MAEL (Protein maelstrom homolog), Homo sapiens

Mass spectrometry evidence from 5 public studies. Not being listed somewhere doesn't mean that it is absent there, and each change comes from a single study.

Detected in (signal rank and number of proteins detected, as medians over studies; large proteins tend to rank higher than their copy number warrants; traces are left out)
* testis — #2300 of 5700 (1 study)
* sperm — #3000 of 6300 (2 studies, 2300 to 3600)

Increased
* human SKOV3-IP1 ovarian cancer cells; 500 nM decitabine vs untreated: quantified only in decitabine (n=3)

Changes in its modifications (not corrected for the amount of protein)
* S95 phosphorylation (Q96JY0): human NCI-H358 lung cancer cells; MRTX1257 (24 h) vs DMSO: 1.4-fold lower (n=4)